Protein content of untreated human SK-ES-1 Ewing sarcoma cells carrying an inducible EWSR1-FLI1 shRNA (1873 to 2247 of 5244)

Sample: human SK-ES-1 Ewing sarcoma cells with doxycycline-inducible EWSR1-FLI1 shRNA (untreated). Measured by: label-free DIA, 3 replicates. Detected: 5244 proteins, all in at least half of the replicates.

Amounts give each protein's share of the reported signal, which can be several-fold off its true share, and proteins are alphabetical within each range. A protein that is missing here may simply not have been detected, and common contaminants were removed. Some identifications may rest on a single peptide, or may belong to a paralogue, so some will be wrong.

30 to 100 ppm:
  AAAS [Q9NRG9]
  ABCF3 [Q9NUQ8]
  ACOT9 [Q9Y305]
  ACOX1 [Q15067]
  ADCK2 [Q7Z695]
  ADD1 [P35611]
  ADRM1 [Q16186]
  AGTRAP [Q6RW13]
  AHNAK2 [Q8IVF2]
  AIDA [Q96BJ3]
  AIP [O00170]
  AKAP8 [O43823]
  AKR1B1 [P15121]
  AKR7A2 [O43488]
  ANAPC1 [Q9H1A4]
  ANK3 [Q12955]
  ANKLE2 [Q86XL3]
  ANKRA2 [Q9H9E1]
  AP1G1 [O43747]
  AP3M1 [Q9Y2T2]
  APPL1 [Q9UKG1]
  ARF6 [P62330]
  ARFGAP1 [Q8N6T3]
  ARHGAP35 [Q9NRY4]
  ARHGAP4 [P98171]
  ARHGDIB [P52566]
  ARL1 [P40616]
  ARL6IP4 [Q66PJ3]
  ARMC1 [Q9NVT9]
  ARMC6 [Q6NXE6]
  ARPC1B [O15143]
  ARPC5 [O15511]
  ATAD3B [Q5T9A4]
  ATG3 [Q9NT62]
  ATL2 [Q8NHH9]
  ATP2B1 [P20020]
  ATP2B4 [P23634]
  ATP5ME [P56385]
  ATP6V0D1 [P61421]
  BANF1 [O75531]
  BAZ1A [Q9NRL2]
  BAZ2A [Q9UIF9]
  BCS1L [Q9Y276]
  BID [P55957]
  CAB39 [Q9Y376]
  CARM1 [Q86X55]
  CBR4 [Q8N4T8]
  CCDC124 [Q96CT7]
  CCDC6 [Q16204]
  CCDC86 [Q9H6F5]
  CD2AP [Q9Y5K6]
  CDK16 [Q00536]
  CDK5 [Q00535]
  CDK9 [P50750]
  CEBPZ [Q03701]
  CEP170 [Q5SW79]
  CFLAR [O15519]
  CHCHD3 [Q9NX63]
  CHTOP [Q9Y3Y2]
  CISD2 [Q8N5K1]
  CLASP2 [O75122]
  CLINT1 [Q14677]
  CLIP1 [P30622]
  CLPP [Q16740]
  CLTA [P09496]
  CMSS1 [Q9BQ75]
  CNOT3 [O75175]
  COIL [P38432]
  COPS7A [Q9UBW8]
  COX6C [P09669]
  CRABP1 [P29762]
  CRNKL1 [Q9BZJ0]
  CRTAP [O75718]
  CSNK2A2 [P19784]
  CSTF1 [Q05048]
  CTBP2 [P56545]
  CTNNB1 [P35222]
  CTNNBL1 [Q8WYA6]
  CUL4B [Q13620]
  CYFIP1 [Q7L576]
  CYP4F22 [Q6NT55]
  CYP51A1 [Q16850]
  DAD1 [P61803]
  DCAF1 [Q9Y4B6]
  DCTN4 [Q9UJW0]
  DDRGK1 [Q96HY6]
  DERA [Q9Y315]
  DHCR7 [Q9UBM7]
  DHX40 [Q8IX18]
  DIDO1 [Q9BTC0]
  DMD [P11532]
  DNAJA3 [Q96EY1]
  DOHH [Q9BU89]
  DPM1 [O60762]
  DRG2 [P55039]
  EARS2 [Q5JPH6]
  EDC3 [Q96F86]
  EEA1 [Q15075]
  EFNB1 [P98172]
  EMG1 [Q92979]
  ENAH [Q8N8S7]
  EPHA2 [P29317]
  EPS15L1 [Q9UBC2]
  ERC1 [Q8IUD2]
  ERCC3 [P19447]
  ERGIC3 [Q9Y282]
  ERH [P84090]
  ETFDH [Q16134]
  EXOC4 [Q96A65]
  EXOC7 [Q9UPT5]
  FAM162A [Q96A26]
  FANCD2 [Q9BXW9]
  FANCI [Q9NVI1]
  FBN1 [P35555]
  FDFT1 [P37268]
  FERMT2 [Q96AC1]
  FKBP15 [Q5T1M5]
  FKBP1A [P62942]
  FOCAD [Q5VW36]
  FOXK1 [P85037]
  FOXK2 [Q01167]
  FTO [Q9C0B1]
  FXN [Q16595]
  GCDH [Q92947]
  GIMAP4 [Q9NUV9]
  GIT1 [Q9Y2X7]
  GIT2 [Q14161]
  GLB1 [P16278]
  GMPPB [Q9Y5P6]
  GNA13 [Q14344]
  GOLGA2 [Q08379]
  GSTK1 [Q9Y2Q3]
  GTF2F1 [P35269]
  GTF3C1 [Q12789]
  H1-10 [Q92522]
  HBS1L [Q9Y450]
  HCCS [P53701]
  HCLS1 [P14317]
  HECTD1 [Q9ULT8]
  HERC4 [Q5GLZ8]
  HEXB [P07686]
  HEXIM1 [O94992]
  HIBCH [Q6NVY1]
  HMOX2 [P30519]
  HPS3 [Q969F9]
  IGSF8 [Q969P0]
  IK [Q13123]
  IMPA1 [P29218]
  INF2 [Q27J81]
  INTS1 [Q8N201]
  INTS2 [Q9H0H0]
  IQGAP2 [Q13576]
  ISG15 [P05161]
  IVD [P26440]
  JPT1 [Q9UK76]
  KIAA1217 [Q5T5P2]
  KIF11 [P52732]
  KIF1B [O60333]
  KIF2C [Q99661]
  KIF4A [O95239]
  KMO [O15229]
  KRI1 [Q8N9T8]
  KRR1 [Q13601]
  LAMB2 [P55268]
  LAMC1 [P11047]
  LAMP1 [P11279]
  LARP4B [Q92615]
  LGALS1 [P09382]
  LGALS9 [O00182]
  LLGL1 [Q15334]
  LMO7 [Q8WWI1]
  LMTK2 [Q8IWU2]
  LNPK [Q9C0E8]
  LONP2 [Q86WA8]
  LSS [P48449]
  LTN1 [O94822]
  MAK16 [Q9BXY0]
  MAN1A2 [O60476]
  MAP1S [Q66K74]
  MAP2K6 [P52564]
  MBD3 [O95983]
  MEMO1 [Q9Y316]
  METTL13 [Q8N6R0]
  MFN1 [Q8IWA4]
  MIA3 [Q5JRA6]
  MMAB [Q96EY8]
  MMS19 [Q96T76]
  MPDU1 [O75352]
  MPHOSPH10 [O00566]
  MRPL11 [Q9Y3B7]
  MRPL12 [P52815]
  MRPL19 [P49406]
  MRPL2 [Q5T653]
  MRPL23 [Q16540]
  MRPL24 [Q96A35]
  MRPL38 [Q96DV4]
  MRPS18B [Q9Y676]
  MRPS23 [Q9Y3D9]
  MRPS27 [Q92552]
  MRPS7 [Q9Y2R9]
  MRPS9 [P82933]
  MTCH1 [Q9NZJ7]
  MTIF2 [P46199]
  MTX1 [Q13505]
  MYO5B [Q9ULV0]
  NAGK [Q9UJ70]
  NAPA [P54920]
  NCDN [Q9UBB6]
  NDRG3 [Q9UGV2]
  NDUFA13 [Q9P0J0]
  NDUFB10 [O96000]
  NECAP2 [Q9NVZ3]
  NELFA [Q9H3P2]
  NELFB [Q8WX92]
  NELFE [P18615]
  NF1 [P21359]
  NIF3L1 [Q9GZT8]
  NIPSNAP3A [Q9UFN0]
  NOC3L [Q8WTT2]
  NOC4L [Q9BVI4]
  NOL9 [Q5SY16]
  NSA2 [O95478]
  NTPCR [Q9BSD7]
  NUF2 [Q9BZD4]
  NXN [Q6DKJ4]
  OAS2 [P29728]
  PACSIN2 [Q9UNF0]
  PAPOLA [P51003]
  PARN [O95453]
  PARP9 [Q8IXQ6]
  PBK [Q96KB5]
  PBRM1 [Q86U86]
  PDCD5 [O14737]
  PDE12 [Q6L8Q7]
  PDIA5 [Q14554]
  PEPD [P12955]
  PEX14 [O75381]
  PFDN4 [Q9NQP4]
  PGK2 [P07205]
  PI4KA [P42356]
  PICALM [Q13492]
  PIN4 [Q9Y237]
  PLCB3 [Q01970]
  PLPBP [O94903]
  POFUT1 [Q9H488]
  POLA1 [P09884]
  POLD2 [P49005]
  POLE3 [Q9NRF9]
  POLR2C [P19387]
  POLR2E [P19388]
  POLR2H [P52434]
  PPIG [Q13427]
  PPIH [O43447]
  PPP2R5D [Q14738]
  PPP3CA [Q08209]
  PPP4R2 [Q9NY27]
  PPRC1 [Q5VV67]
  PREB [Q9HCU5]
  PRKAR2A [P13861]
  PRRC1 [Q96M27]
  PTPRF [P10586]
  PTRH2 [Q9Y3E5]
  PUM1 [Q14671]
  PWP1 [Q13610]
  PWP2 [Q15269]
  QTRT1 [Q9BXR0]
  RAB6A [P20340]
  RABGGTB [P53611]
  RAD21 [O60216]
  RAPH1 [Q70E73]
  RASGRP4 [Q8TDF6]
  RBBP5 [Q15291]
  RBM12B [Q8IXT5]
  RBM17 [Q96I25]
  RBM4 [Q9BWF3]
  RER1 [O15258]
  RFC5 [P40937]
  RMDN1 [Q96DB5]
  RNASEH2B [Q5TBB1]
  RPP30 [P78346]
  RPS29 [P62273]
  RPS4Y1 [P22090]
  RPTOR [Q8N122]
  RTF1 [Q92541]
  RTN3 [O95197]
  SACM1L [Q9NTJ5]
  SAFB2 [Q14151]
  SCAF4 [O95104]
  SCD [O00767]
  SCRN1 [Q12765]
  SCYL1 [Q96KG9]
  SEH1L [Q96EE3]
  SELENOO [Q9BVL4]
  SH3GLB1 [Q9Y371]
  SHROOM3 [Q8TF72]
  SIGMAR1 [Q99720]
  SKIC8 [Q9GZS3]
  SLC16A1 [P53985]
  SLC6A9 [P48067]
  SLIRP [Q9GZT3]
  SMARCE1 [Q969G3]
  SNRPB2 [P08579]
  SNX18 [Q96RF0]
  SNX3 [O60493]
  SOD1 [P00441]
  SPCS2 [Q15005]
  SPR [P35270]
  SPTLC1 [O15269]
  SRA1 [Q9HD15]
  SRPRA [P08240]
  SRSF10 [O75494]
  ST13 [P50502]
  STAU2 [Q9NUL3]
  STK4 [Q13043]
  STT3B [Q8TCJ2]
  STX11 [O75558]
  STX12 [Q86Y82]
  SUPV3L1 [Q8IYB8]
  TACO1 [Q9BSH4]
  TANC1 [Q9C0D5]
  TASOR [Q9UK61]
  TBC1D9B [Q66K14]
  TBCE [Q15813]
  TBL2 [Q9Y4P3]
  TCAF1 [Q9Y4C2]
  TFAM [Q00059]
  THUMPD1 [Q9NXG2]
  TIAL1 [Q01085]
  TIMELESS [Q9UNS1]
  TLE3 [Q04726]
  TMEM165 [Q9HC07]
  TNRC6A [Q8NDV7]
  TNS1 [Q9HBL0]
  TOMM34 [Q15785]
  TOMM5 [Q8N4H5]
  TP53 [P04637]
  TPM1 [P09493]
  TRAM1 [Q15629]
  TRIP13 [Q15645]
  TRMT1 [Q9NXH9]
  TRMT1L [Q7Z2T5]
  TRNT1 [Q96Q11]
  TRRAP [Q9Y4A5]
  TSG101 [Q99816]
  TSPO [P30536]
  TUBA4A [P68366]
  TUBB2B [Q9BVA1]
  TUBGCP3 [Q96CW5]
  TXNDC12 [O95881]
  TYRP1 [P17643]
  UACA [Q9BZF9]
  UBE2V1 [Q13404]
  UBLCP1 [Q8WVY7]
  UBXN7 [O94888]
  UQCRFS1 [P47985]
  USP24 [Q9UPU5]
  USP47 [Q96K76]
  USP9X [Q93008]
  UTP4 [Q969X6]
  VPS4B [O75351]
  VTA1 [Q9NP79]
  WDFY1 [Q8IWB7]
  WDHD1 [O75717]
  WDR18 [Q9BV38]
  WDR82 [Q6UXN9]
  WHRN [Q9P202]
  XPO4 [Q9C0E2]
  YKT6 [O15498]
  YTHDC1 [Q96MU7]
  YTHDF3 [Q7Z739]
  ZC3H11A [O75152]
  ZC3H14 [Q6PJT7]
  ZMYM2 [Q9UBW7]
  ZNF277 [Q9NRM2]
  ZRANB2 [O95218]